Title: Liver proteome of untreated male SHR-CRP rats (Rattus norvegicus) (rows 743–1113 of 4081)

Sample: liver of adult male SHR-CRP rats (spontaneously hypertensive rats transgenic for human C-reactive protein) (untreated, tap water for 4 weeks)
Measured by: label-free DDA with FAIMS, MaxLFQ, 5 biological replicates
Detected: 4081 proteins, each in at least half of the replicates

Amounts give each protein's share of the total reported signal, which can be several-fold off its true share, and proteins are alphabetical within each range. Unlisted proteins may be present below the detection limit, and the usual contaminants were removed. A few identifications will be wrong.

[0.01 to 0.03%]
A0A0G2JZC3
A0A0G2K290
A0A0G2K8K0
A0A0G2K8W9
AABR07048397.1
Aadac
Abcb7
Abce1
Abcg3l1
Acad10
Acad8
Acad9
Acat2
Acp2
Acp6
Acsm5
Acss2
Actn1
Actr2
Ada
Adsl
Agmat
Ahsa1
Aldoa
Alyref
Amt
Anp32a
Anxa3
Anxa4
Anxa5
Aox3
Ap1b1
Ap2a2
Ap2b1
Ap2m1
Apeh
Apmap
Apob
Arcn1
Arf5
Arpc1b
Arpc2
Arpc3
Arpc5
As3mt
Atic
Atox1
Atp2a2
Atp6v1a
Atxn10
Bbox1
Blmh
Blvra
Cald1
Cand1
Capza2
Capzb
Cars1
Cast
Cbr4
Ccdc6
Cd47
Cdc42
Cers2
Ces2a
Cgn
Chchd3
Clic4
Clta
Cluh
Col1a1
Col1a2
Col6a1
Col6a2
Copa
Cope
Coq8a
Coq9
Cpox
Cpped1
Crp
Cstb
Ctnnb1
Cyp2d4
Cyp4a14
Cyp4a2
Dao
Dars1
Dbnl
Ddb1
Ddx39b
Ddx3y
Ddx5
Dguok
Dlat
Dnaja1
Dnpep
Dpp4
Dpyd
Dync1h1
Ehd1
Eif2s1
Eif3f
Eif3g
Eif4e2
Eif4h
Endog
Eps8l2
Ergic1
Faah
Fabp7
Fads1
Fahd2a
Fam114a1
Farsb
Fdxr
Fech
Fkbp4
Flnb
Frk
Fus
G6pc1
Gars1
Gba
Gc
Gclc
Gcn1
Gcsh
Gdi1
Gfus
Ggct
Glod4
Glrx5
Gmfb
Gnpnat1
Grpel1
Gsdmd
Gsta6
Gstm7
Gstp1
Gtpbp3
H1-0
H6pd
Hars1
Hmgcs1
Hnrnpc
Hnrnpf
Hnrnph2
Hnrnpl
Hnrnpm
Hnrnpu
Hprt1
Hsd17b12
Hsd17b6
Hsd17b8
Hspa4
Iah1
Iba57
Ide
Idh3a
Igtp
Ilvbl
Ireb2
Irgm
Isoc1
Itgb1
Jup
Lasp1
Lct
Letm1
Lgals5
Lmna
Lmod3
Lrp1
Lrpprc
Lta4h
Ltn1
Lypla1
Me1
Mlec
Mlycd
Mmut
Mogs
Mri1
Msra
Mthfs
Mtpn
Mvp
Myg1
Myh10
Myl12b
Nans
Napa
Nars1
Naxe
Ncl
Ndufa12
Ndufa5
Ndufa8
Ndufb10
Ndufb3l1
Ndufb5
Ndufb7
Ndufs5
Ndufs7
Ndufv1
Nectin4
Nfs1
Nherf1
Nherf2
Nit1
Nln
Nme3
Npm1
Ola1
Pa2g4
Pafah1b2
Pcbd2
Pcbp2
Pdcd6ip
Pdxk
Pfkfb1
Pi4ka
Pkm
Plg
Pmm2
Ppcs
Prkag1
Psap
Psma3
Psmb3
Psmb6
Psmc1
Psmc3
Psmc4
Psmc5
Psmc6
Psmd1
Psmd2
Psmd4
Psmd6
Ptbp1
Ptpro
Rab11b/Rab11a
Rab14
Rab1b
Rab2a
Rab7a
Rac1
Rbp4
Reep5
Reep6
Retsat
RGD1309362
Rmdn2
Rnh1
Rpl29
Rpl30
Rpl32
Rpl38
Rplp1
Rprd2
Rps23
Rps24
Rps27
S100a8
Sccpdh
Scly
Scrn2
Sec22b
Sec23a
Sec31a
Serpina3n
Set
Sh2d4a
Slc10a1
Slc16a1
Slc25a22
Slc37a4
Slc4a1ap
Spr
Srsf3
Srsf5
Ssr4
Stat3
Stoml2
Sult1c2a
Sult2a1
Syncrip
Synj2bp
Tars1
Tbca
Tbl2
Tcea1
Tecr
Timm13
Timm44
Tmco1
Tmed5
Tmem256
Tpm1
Tpm4
Tsn
Txndc17
Txnl1
Txnrd1
Uba1
Ube2k
Ube2n
Ube2v1
Ubl7
Ufc1
Ufl1
Ufm1
Ugt2b1
Ugt2b34l1
Unc45a
Urad
Vamp4
Vars1
Vat1
Vps35
Wdr1
Ywhah
Ywhaq

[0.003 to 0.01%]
Aldh5a1
Aspg
Asrgl1
B2m
Ces1e
Chchd6
Coro1b
Ctnna1
Cyp51a1
Dad1
Decr2
Derl1
Dip2a
Eif3h
Eif3l
Erlin2
Farsa
Fkbp3
Gm2a
H1-4
Hrg
Hsdl2
Iars2
Kpnb1
Matr3
Mgst3
Mix23
Ndufa3
P08932 – T-kininogen 2
Pgrmc2
Prodh2
Psmc2
Psmd14
Pura
Pycr3
Rbks
Rdh11
Slc26a1
Spcs1
Spcs2
Srp54
Steap4
Txndc5
Vapb
Vps29
Vtn